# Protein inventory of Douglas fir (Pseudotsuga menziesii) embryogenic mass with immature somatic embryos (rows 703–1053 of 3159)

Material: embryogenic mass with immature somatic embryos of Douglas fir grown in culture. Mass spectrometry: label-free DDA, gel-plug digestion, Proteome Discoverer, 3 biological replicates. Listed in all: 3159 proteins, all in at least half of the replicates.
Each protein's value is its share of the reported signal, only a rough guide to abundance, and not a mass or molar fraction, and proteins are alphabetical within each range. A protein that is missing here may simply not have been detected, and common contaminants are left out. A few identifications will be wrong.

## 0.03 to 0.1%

| id | description |
| --- | --- |
| PSME_00000323-RA |  |
| PSME_00000629-RA | chorismate synthase, chloroplastic isoform X2 |
| PSME_00001455-RA | Glucose-6-phosphate isomerase isoform 1 |
| PSME_00002109-RA | ribose-phosphate pyrophosphokinase 4 isoform X1 |
| PSME_00002466-RA | acetylornithine deacetylase-like |
| PSME_00003145-RA | 60S ribosomal protein L4 |
| PSME_00004498-RA | coatomer subunit beta'-1-like isoform X1 |
| PSME_00005145-RA | ultraviolet-B receptor UVR8 |
| PSME_00005367-RA | gamma carbonic anhydrase 1, mitochondrial-like |
| PSME_00005640-RA | glutathione peroxidase, putative |
| PSME_00005832-RA | NADP-dependent malic enzyme isoform X1 |
| PSME_00005921-RA | isoleucyl-tRNA synthetase family protein |
| PSME_00006168-RA | Diphosphomevalonate decarboxylase |
| PSME_00007932-RA | presequence protease 1, chloroplastic/mitochondrial |
| PSME_00010499-RA | nodal modulator 3 |
| PSME_00010906-RA | acetolactate synthase small subunit 1, chloroplastic-like |
| PSME_00011120-RA | peroxisomal fatty acid beta-oxidation multifunctional protein AIM1-like |
| PSME_00011338-RA | stomatin-like protein 2, mitochondrial |
| PSME_00011513-RA | polyadenylate-binding protein 2 |
| PSME_00011903-RA | heat shock protein |
| PSME_00011995-RA | NAD-dependent malic enzyme 59 kDa isoform, mitochondrial |
| PSME_00012180-RA | U-box domain-containing protein 72-like |
| PSME_00013867-RA | nucleosome assembly protein family |
| PSME_00014843-RA | SKP1-like protein 1A |
| PSME_00015327-RA | coatomer subunit beta'-2 |
| PSME_00017784-RA | eukaryotic translation initiation factor 3 subunit B |
| PSME_00018592-RA | FRIGIDA-like protein 3 |
| PSME_00018978-RA | probable methionine--tRNA ligase |
| PSME_00020125-RA | uricase-2 |
| PSME_00021751-RA | putative methyltransferase DDB_G0268948 |
| PSME_00022292-RA | pyruvate decarboxylase 1-like |
| PSME_00022639-RA | Tubulin beta-1 chain |
| PSME_00023289-RA | dynamin-related protein 1E |
| PSME_00023415-RA | heterogeneous nuclear ribonucleoprotein 1 |
| PSME_00025314-RA | 3-ketoacyl-CoA thiolase 2, peroxisomal |
| PSME_00027296-RA | ATP-dependent Clp protease proteolytic subunit 5, chloroplastic-like isoform X1 |
| PSME_00028941-RA | low-temperature-induced cysteine proteinase |
| PSME_00030563-RA | organellar oligopeptidase A |
| PSME_00031628-RA | 60S ribosomal protein L6-like |
| PSME_00032043-RA | Mitochondrial ATP synthase subunit G protein |
| PSME_00033017-RA | low-temperature-induced cysteine proteinase-like |
| PSME_00035043-RA | hydroxyacyl-ACP Dehydrase |
| PSME_00035770-RA | nuclear pore complex protein NUP50A |
| PSME_00036597-RA | ATP-dependent Clp protease ATP-binding subunit clpA homolog CD4B, chloroplastic |
| PSME_00038015-RA | ankyrin repeat domain-containing protein 2 |
| PSME_00040415-RA | ATP-dependent RNA helicase-like protein DB10 |
| PSME_00040999-RA | RAN GTPase-activating protein 2 |
| PSME_00043197-RA | ras-related protein RABA5c-like |
| PSME_00052690-RA | galacturonosyltransferase 8 |

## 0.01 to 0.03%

| gene or accession | description |
| --- | --- |
| PSME_00000013-RA | G-type lectin S-receptor-like serine/threonine-protein kinase At1g34300 |
| PSME_00000044-RA | protein argonaute 1-like isoform X1 |
| PSME_00000066-RA | Glucose-6-phosphate isomerase, cytosolic 1 |
| PSME_00000094-RA | DNA replication licensing factor MCM2 |
| PSME_00000125-RA | monocopper oxidase-like protein SKU5 |
| PSME_00000131-RA | ATP-dependent Clp protease ATP-binding subunit clpA homolog CD4B, chloroplastic |
| PSME_00000392-RA | copper transport protein ATX1-like |
| PSME_00000424-RA | WD repeat-containing protein 43-like |
| PSME_00000479-RA | DNA helicase, TBP-interacting protein |
| PSME_00000547-RA | glycine cleavage system H protein 2, mitochondrial |
| PSME_00000575-RA | anthranilate synthase alpha subunit 2, chloroplastic isoform X2 |
| PSME_00000622-RA | Mitochondrial glycoprotein family protein, putative isoform 1 |
| PSME_00000657-RA | Xyloglucan endotransglucosylase/hydrolase protein A precursor, putative |
| PSME_00001232-RA | GTP-binding nuclear protein Ran-A1-like |
| PSME_00001372-RA | heterogeneous nuclear ribonucleoprotein 1-like |
| PSME_00001574-RA | Tubulin beta-1 chain |
| PSME_00001725-RA | cystathionine beta-lyase, putative |
| PSME_00001853-RA | apoptosis-inducing factor homolog B-like |
| PSME_00001915-RA | thiol protease aleurain-like |
| PSME_00001918-RA | serine/threonine-protein phosphatase 2A 65 kDa regulatory subunit A beta isoform |
| PSME_00001932-RA | alanine aminotransferase 2, mitochondrial-like |
| PSME_00002059-RA | cysteine desulfurase 1, mitochondrial |
| PSME_00002123-RA | DNA damage-binding protein 1 |
| PSME_00002159-RA | uninformative |
| PSME_00002211-RA | cyanogenic beta-glucosidase-like isoform X1 |
| PSME_00002229-RA | 60S ribosomal protein L13a-4 |
| PSME_00002272-RA | hexokinase-1-like isoform X2 |
| PSME_00002336-RA | L-ascorbate peroxidase 2 |
| PSME_00002449-RA | 60S ribosomal protein L7-2 |
| PSME_00002451-RA | RNA polymerase II degradation factor 1-like isoform X3 |
| PSME_00002465-RA | acetylornithine deacetylase-like |
| PSME_00002506-RA | intracellular hyaluronan-binding protein 4 isoform X1 |
| PSME_00002746-RA | DEAD-box ATP-dependent RNA helicase 38-like |
| PSME_00003150-RA | 60S ribosomal protein L4 |
| PSME_00003232-RA | isoflavone reductase-like protein |
| PSME_00003310-RA | ras-related protein Rab7 |
| PSME_00003459-RA | stromal 70 kDa heat shock-related protein, chloroplastic-like |
| PSME_00003605-RA | asparagine--tRNA ligase, cytoplasmic 1 isoform X2 |
| PSME_00003610-RA | alpha-galactosidase-like isoform X2 |
| PSME_00003701-RA | probable linoleate 9S-lipoxygenase 5 isoform X1 |
| PSME_00003734-RA | aldo-keto reductase family 4 member C9 |
| PSME_00003773-RA | malate synthase, glyoxysomal |
| PSME_00003891-RA | zinc finger CCCH domain-containing protein 8-like isoform X1 |
| PSME_00004099-RA | cytochrome c oxidase subunit 5b-2, mitochondrial |
| PSME_00004104-RA | GTP-binding protein YPTM2 |
| PSME_00004180-RA | probable 26S proteasome non-ATPase regulatory subunit 3 |
| PSME_00004400-RA | expansin-like A1 |
| PSME_00004541-RA | Purple acid phosphatase precursor, putative |
| PSME_00004639-RA | glycoside hydrolase family 18 protein |
| PSME_00004839-RA | V-type proton ATPase subunit C |
| PSME_00005262-RA | bifunctional UDP-glucose 4-epimerase and UDP-xylose 4-epimerase 1 isoform X2 |
| PSME_00005300-RA | carbamoyl-phosphate synthase large chain, chloroplastic-like |
| PSME_00005380-RA | lysM domain-containing GPI-anchored protein 2-like |
| PSME_00005490-RA | ubiquitin carboxyl-terminal hydrolase 6 |
| PSME_00005603-RA | Asparagine synthetase 3 isoform 3 |
| PSME_00005642-RA | probable phospholipid hydroperoxide glutathione peroxidase |
| PSME_00005676-RA | 14-3-3-like protein GF14 iota isoform X2 |
| PSME_00006079-RA | CBS domain-containing protein CBSX3, mitochondrial-like |
| PSME_00006102-RA | alpha-galactosidase isoform X3 |
| PSME_00006163-RA | AAA-type ATPase family protein |
| PSME_00006251-RA | 26S proteasome regulatory subunit RPN13 |
| PSME_00006277-RA | LOW QUALITY PROTEIN: acidic leucine-rich nuclear phosphoprotein 32-related protein-like |
| PSME_00006299-RA | methylthioribose kinase |
| PSME_00006340-RA | Nucleic acid-binding, OB-fold-like protein |
| PSME_00006540-RA | MICOS complex subunit Mic10 |
| PSME_00006600-RA | protein transport protein SEC16B homolog |
| PSME_00006614-RA | aldehyde dehydrogenase family 3 member H1 |
| PSME_00006788-RA | expansin-A8-like |
| PSME_00006965-RA | Actin-like ATPase superfamily protein isoform 1 |
| PSME_00007173-RA | serine/threonine-protein phosphatase PP2A catalytic subunit |
| PSME_00007175-RA | 14-3-3-like protein GF14 iota |
| PSME_00007345-RA | transmembrane 9 superfamily member 7 |
| PSME_00007365-RA | Coatomer subunit delta |
| PSME_00007391-RA | gamma carbonic anhydrase-like 1, mitochondrial |
| PSME_00007711-RA | regulator of nonsense transcripts 1 homolog |
| PSME_00007787-RA | malonyl-CoA-acyl carrier protein transacylase, mitochondrial |
| PSME_00007847-RA | AP-2 complex subunit alpha-1 |
| PSME_00007922-RA | pectinesterase-like |
| PSME_00007928-RA | presequence protease 2, chloroplastic/mitochondrial-like isoform X2 |
| PSME_00007930-RA | zinc metalloprotease, putative |
| PSME_00008130-RA | formation of crista junctions protein 1-like isoform X2 |
| PSME_00008384-RA | eukaryotic translation initiation factor 3 subunit M |
| PSME_00008602-RA | elongation factor TuB, chloroplastic |
| PSME_00009105-RA | rab family GTPase |
| PSME_00009246-RA | probable glucan 1,3-alpha-glucosidase |
| PSME_00009293-RA | histone H1 linker |
| PSME_00009407-RA | LOW QUALITY PROTEIN: chromatin modification-related protein eaf-1-like |
| PSME_00009680-RA | probable trans-2-enoyl-CoA reductase, mitochondrial |
| PSME_00009971-RA | Maternal effect embryo arrest 18 |
| PSME_00010234-RA | citrate synthase, mitochondrial |
| PSME_00010347-RA | COP9 signalosome complex subunit 5b-like |
| PSME_00010735-RA | ATP-dependent RNA helicase DBP2-like |
| PSME_00010853-RA | CO(2)-response secreted protease |
| PSME_00010872-RA | protease Do-like 9 |
| PSME_00010934-RA | peptidyl-prolyl cis-trans isomerase CYP40 |
| PSME_00011165-RA | not_annotated |
| PSME_00011204-RA | alcohol dehydrogenase 1-like |
| PSME_00011205-RA | alcohol dehydrogenase 1 |
| PSME_00011256-RA | Chaperone binding,ATPase activators |
| PSME_00011436-RA | carbamoyl-phosphate synthase small chain, chloroplastic-like |
| PSME_00011517-RA | protein ROOT HAIR DEFECTIVE 3 homolog 1 |
| PSME_00011553-RA | 26S protease regulatory subunit 7 |
| PSME_00011781-RA | prolyl endopeptidase |
| PSME_00011787-RA | YTH domain-containing family protein 2 |
| PSME_00011872-RA | Fatty acid biosynthesis 1 isoform 1 |
| PSME_00011927-RA | probable methyltransferase PMT9 isoform X1 |
| PSME_00011968-RA | hemiasterlin resistant protein 1 |
| PSME_00012047-RA | dicarboxylate transporter 1, chloroplastic-like |
| PSME_00012511-RA | NAD-dependent malic enzyme 62 kDa isoform, mitochondrial-like |
| PSME_00012515-RA | LOW QUALITY PROTEIN: alpha-glucan phosphorylase, H isozyme-like |
| PSME_00012536-RA | glutamate-1-semialdehyde 2,1-aminomutase, chloroplastic |
| PSME_00012693-RA | putative proline--tRNA ligase C19C7.06 |
| PSME_00012696-RA | heterogeneous nuclear ribonucleoprotein Q-like |
| PSME_00013038-RA | 66 kDa stress protein isoform X1 |
| PSME_00013095-RA | 2-oxoglutarate dehydrogenase, mitochondrial |
| PSME_00013240-RA | NADP-dependent malic enzyme |
| PSME_00013241-RA | ATP-dependent 6-phosphofructokinase 3-like |
| PSME_00013252-RA | protein STRUBBELIG-RECEPTOR FAMILY 8 |
| PSME_00013554-RA | 4-alpha-glucanotransferase DPE2 isoform X2 |
| PSME_00013611-RA | probable fructokinase-6, chloroplastic |
| PSME_00014359-RA | beta-fructofuranosidase, insoluble isoenzyme CWINV1 |
| PSME_00014443-RA | polyadenylate-binding protein RBP47B' isoform X1 |
| PSME_00014444-RA | polyadenylate-binding protein RBP47B' isoform X2 |
| PSME_00014613-RA | DNA replication licensing factor MCM6 |
| PSME_00014711-RA | cytochrome b-c1 complex subunit 7-2-like, partial |
| PSME_00014875-RA | stress responsive A/B barrel domain protein |
| PSME_00014971-RA | probable voltage-gated potassium channel subunit beta |
| PSME_00015181-RA | glutamate synthase 1 |
| PSME_00015395-RA | Coatomer subunit beta-1 |
| PSME_00015568-RA | 4-coumarate--CoA ligase 2 |
| PSME_00015601-RA | hexokinase-2-like |
| PSME_00015624-RA | probable inactive receptor kinase At5g58300 |
| PSME_00015693-RA | NADH dehydrogenase |
| PSME_00015805-RA | enolase 1, chloroplastic |
| PSME_00015864-RA | YTH domain-containing family protein 1 isoform X1 |
| PSME_00015963-RA | guanosine nucleotide diphosphate dissociation inhibitor 2 |
| PSME_00016027-RA | peroxidase 12 |
| PSME_00016131-RA | probable rhamnose biosynthetic enzyme 1 |
| PSME_00016514-RA | DNA replication licensing factor MCM5 |
| PSME_00016742-RA | alpha-1,4 glucan phosphorylase L isozyme, chloroplastic/amyloplastic |
| PSME_00017126-RA | polyadenylation and cleavage factor homolog 4 |
| PSME_00017606-RA | probable protein phosphatase 2C 59 |
| PSME_00017716-RA | serine hydroxymethyltransferase 4-like |
| PSME_00017755-RA | DAG protein, chloroplastic |
| PSME_00017816-RA | 60S ribosomal protein L10a-1-like |
| PSME_00017836-RA | Expansin A1, ALPHA 1.2,EXPA1 |
| PSME_00017913-RA | acyl-CoA-binding domain-containing protein 4-like isoform X2 |
| PSME_00017996-RA | CUGBP Elav-like family member 5 |
| PSME_00018420-RA | pentatricopeptide repeat-containing protein At1g26460, mitochondrial |
| PSME_00018671-RA | RNA-binding family protein isoform 1 |
| PSME_00018767-RA | acetyl-CoA carboxylase beta subunit (chloroplast) |
| PSME_00018977-RA | putative methionine--tRNA ligase |
| PSME_00019001-RA | methionine aminopeptidase 2B-like |
| PSME_00019197-RA | acid phosphatase 1-like |
| PSME_00019261-RA | protein RST1 |
| PSME_00019437-RA | pyruvate kinase, cytosolic isozyme-like |
| PSME_00019974-RA | UBP1-associated protein 2C |
| PSME_00020211-RA | putative glucose-6-phosphate 1-epimerase |
| PSME_00020215-RA | 6-phosphogluconate dehydrogenase, decarboxylating 1, chloroplastic-like isoform X3 |
| PSME_00020471-RA | 40S ribosomal protein S6 |
| PSME_00020560-RA | flowering time control protein FCA isoform X4 |
| PSME_00020578-RA | cell division control protein 48 homolog E-like |
| PSME_00021084-RA | cysteine proteinase RD21a-like |
| PSME_00021528-RA | cytochrome b5 |
| PSME_00021737-RA | Mercaptopyruvate sulfurtransferase 1 isoform 3 |
| PSME_00021851-RA | loricrin |
| PSME_00021898-RA | beta-D-xylosidase 4-like |
| PSME_00022060-RA | UDP-glucuronic acid decarboxylase 6-like |
| PSME_00022113-RA | diaminopimelate decarboxylase 1, chloroplastic |
| PSME_00022237-RA | zinc finger CCHC domain-containing protein 8 |
| PSME_00022496-RA | alcohol dehydrogenase-like |
| PSME_00023024-RA | protein BOBBER 1 |
| PSME_00023459-RA | serine carboxypeptidase-like |
| PSME_00023537-RA | 14 kDa zinc-binding protein |
| PSME_00023998-RA | zinc ion-binding protein, putative |
| PSME_00024130-RA | mannosylglycoprotein endo-beta-mannosidase-like |
| PSME_00024151-RA | malate dehydrogenase, glyoxysomal-like isoform X1 |
| PSME_00025102-RA | S-adenosylmethionine synthase 1 |
| PSME_00025339-RA | threonine dehydratase biosynthetic, chloroplastic-like |
| PSME_00025838-RA | proliferating cell nuclear antigen |
| PSME_00025844-RA | DNA repair protein reca, putative |
| PSME_00026116-RA | NADH dehydrogenase |
| PSME_00026180-RA | golgin subfamily A member 4 isoform X3 |
| PSME_00026274-RA | formate dehydrogenase, mitochondrial |
| PSME_00026916-RA | bifunctional purine biosynthesis protein, putative |
| PSME_00026950-RA | acetyl-CoA acetyltransferase, cytosolic 1 |
| PSME_00027039-RA | hexokinase |
| PSME_00027295-RA | early nodulin-like protein 2 |
| PSME_00027324-RA | alanine--tRNA ligase |
| PSME_00027723-RA | aldehyde dehydrogenase family 3 member H1-like isoform X2 |
| PSME_00028197-RA | glycine--tRNA ligase 1, mitochondrial-like |
| PSME_00028387-RA | blue copper protein-like |
| PSME_00028723-RA | polyadenylate-binding protein 5 |
| PSME_00028770-RA | probable methyltransferase PMT26 |
| PSME_00028783-RA | U4/U6 small nuclear ribonucleoprotein Prp31 |
| PSME_00028954-RA | universal stress protein A-like protein-like |
| PSME_00029234-RA | pyruvate decarboxylase 2 |
| PSME_00029258-RA | grpE protein homolog, mitochondrial-like isoform X2 |
| PSME_00029905-RA | bifunctional aspartate aminotransferase and glutamate/aspartate-prephenate aminotransferase |
| PSME_00030199-RA |  |
| PSME_00030271-RA | beta-D-xylosidase 4 |
| PSME_00030837-RA | vacuolar-processing enzyme |
| PSME_00030925-RA | serine hydroxymethyltransferase 3, chloroplastic |
| PSME_00031331-RA | alpha-1,4-glucan-protein synthase |
| PSME_00031559-RA | probable methyltransferase PMT21 |
| PSME_00031612-RA | uninformative |
| PSME_00031733-RA | cinnamoyl-CoA reductase 1 |
| PSME_00031742-RA | COBRA-like protein 7 |
| PSME_00031818-RA | 26S proteasome non-ATPase regulatory subunit 4 homolog |
| PSME_00032248-RA | probable mannitol dehydrogenase |
| PSME_00032253-RA | soluble inorganic pyrophosphatase 1 isoform X1 |
| PSME_00032374-RA | UDP-D-apiose/UDP-D-xylose synthase 2 |
| PSME_00032525-RA | probable histone-arginine methyltransferase 1.3 |
| PSME_00032667-RA | histone acetyltransferase type B catalytic subunit |
| PSME_00032742-RA | DNA binding protein |
| PSME_00032790-RA | formate--tetrahydrofolate ligase-like |
| PSME_00033087-RA | outer envelope pore protein 24A, chloroplastic-like |
| PSME_00033216-RA | glucose-1-phosphate adenylyltransferase |
| PSME_00033495-RA | peptidyl-prolyl cis-trans isomerase FKBP15-1-like |
| PSME_00033862-RA | cell division cycle protein 48 homolog |
| PSME_00033866-RA | Transmembrane nine 7 isoform 1 |
| PSME_00033902-RA | short-chain dehydrogenase reductase 2a |
| PSME_00034714-RA | DEAD-box ATP-dependent RNA helicase 2 |
| PSME_00035217-RA | cell division cycle protein 48 homolog |
| PSME_00036537-RA | probable ribose-5-phosphate isomerase 3, chloroplastic |
| PSME_00036909-RA | protein EXORDIUM-like 1 |
| PSME_00037181-RA | programmed cell death protein 4 |
| PSME_00037307-RA | ornithine aminotransferase, mitochondrial-like |
| PSME_00037349-RA | spartin-like |
| PSME_00037362-RA | 26S proteasome regulatory subunit 4 homolog A |
| PSME_00037375-RA | glucan endo-1,3-beta-glucosidase-like |
| PSME_00038014-RA | protein couch potato-like |
| PSME_00038259-RA | SAM50-like protein SPAC17C9.06 |
| PSME_00038346-RA | leukotriene A-4 hydrolase homolog |
| PSME_00038632-RA | ribosomal L1 domain-containing protein 1 isoform X1 |
| PSME_00038984-RA | diphosphomevalonate decarboxylase-like |
| PSME_00039500-RA | inosine-5'-monophosphate dehydrogenase 2 |
| PSME_00039771-RA | eukaryotic translation initiation factor 2 subunit alpha-like |
| PSME_00039822-RA | proteasome subunit beta type-3 |
| PSME_00040315-RA | 26S proteasome regulatory subunit 4 homolog B |
| PSME_00040346-RA | probable histone H2A.5 |
| PSME_00040445-RA | poly(rC)-binding protein 4 |
| PSME_00040542-RA | ras-related protein RABA1f |
| PSME_00041931-RA | heterogeneous nuclear ribonucleoprotein U-like protein 1 isoform X1 |
| PSME_00042042-RA | plastid lipid-associated protein 3, chloroplastic-like |
| PSME_00042189-RA | ras-related protein RABH1e-like |
| PSME_00042228-RA | granule-bound starch synthase 1, chloroplastic/amyloplastic-like isoform X3 |
| PSME_00042725-RA | 60S ribosomal protein L26-1 |
| PSME_00043770-RA | ADP-ribosylation factor-like protein 8B |
| PSME_00044511-RA | UBP1-associated protein 2C |
| PSME_00044581-RA | grpE protein homolog, mitochondrial-like isoform X2 |
| PSME_00044851-RA | isoflavone reductase-like protein |
| PSME_00045437-RA | tubulin alpha-3 chain |
| PSME_00045638-RA | 60S ribosomal protein L13-1 |
| PSME_00045686-RA | lon protease homolog, mitochondrial-like, partial |
| PSME_00045839-RA | protein YLS2-like |
| PSME_00045857-RA | ornithine carbamoyltransferase, chloroplastic |
| PSME_00046118-RA | LOW QUALITY PROTEIN: poly(rC)-binding protein 4 |
| PSME_00046158-RA | sigma factor sigb regulation protein rsbq, putative |
| PSME_00046202-RA | histone H2A variant |
| PSME_00046838-RA | cell division control protein 48 homolog D |
| PSME_00047031-RA | ras-related protein Rab11A |
| PSME_00047468-RA | probable nucleoredoxin 1 |
| PSME_00047708-RA | universal stress protein A-like protein |
| PSME_00048254-RA | 60S ribosomal protein L32-1 |
| PSME_00048485-RA | peroxiredoxin-2F, mitochondrial isoform X1 |
| PSME_00048930-RA | 21 kDa protein |
| PSME_00049106-RA | 60S ribosomal protein L3 |
| PSME_00049394-RA | ROP interactive partner 5 isoform 2 |
| PSME_00049447-RA | elongation factor 1-alpha, putative |
| PSME_00049737-RA | actin |
| PSME_00050333-RA | translocase of chloroplast 34, chloroplastic |
| PSME_00050456-RA | single-stranded DNA-binding protein, mitochondrial |
| PSME_00050693-RA | probable histone H2A.3-like isoform 1 |
| PSME_00050767-RA |  |
| PSME_00050777-RA | profilin-2 |
| PSME_00050816-RA | phenazine biosynthesis-like domain-containing protein 2 |
| PSME_00051006-RA | 24-methylene lophenol C-24 methyltransferase |
| PSME_00051690-RA | 60S ribosomal protein L15-1 |
| PSME_00052009-RA | truncated FRIGIDA-like protein 1 |
| PSME_00052688-RA | embryonic protein DC-8-like isoform X1 |
| PSME_00052837-RA | aspartic proteinase nepenthesin-1-like |
| PSME_00053009-RA | small nuclear ribonucleoprotein-associated proteins B and B' |
| PSME_00053194-RA | phosphoserine aminotransferase 2, chloroplastic-like, partial |
| PSME_00053281-RA | activator of 90 kDa heat shock protein ATPase homolog |
| PSME_00053438-RA | threonine synthase, chloroplastic-like |
| PSME_00053452-RA | pyruvate kinase, cytosolic isozyme |
| PSME_00053512-RA | 3-oxo-Delta(4,5)-steroid 5-beta-reductase |
| PSME_00053816-RA | Nucleic acid-binding, OB-fold-like protein |
| PSME_00053986-RA | cinnamoyl-CoA reductase 1-like |
| PSME_00054456-RA | proline-, glutamic acid- and leucine-rich protein 1-like |
| PSME_00055191-RA | not_annotated |
| PSME_00055308-RA | dynamin-2A-like |
| PSME_00055362-RA | glutathione S-transferase U17-like |
| PSME_00055366-RA | glycine-rich RNA-binding, abscisic acid-inducible protein isoform X1 |
| PSME_00055567-RA | ruvB-like 2 |
| PSME_00055816-RA |  |
| PSME_00056101-RA | mitochondrial import inner membrane translocase subunit TIM17-2-like |
| PSME_00056205-RA | receptor-like protein kinase FERONIA |
| PSME_00056819-RA | ribosomal L1 domain-containing protein 1 isoform X1 |
| PSME_00056914-RA | zinc finger CCCH domain-containing protein 14-like |
| PSME_00056929-RA | alpha-1,4-glucan-protein synthase |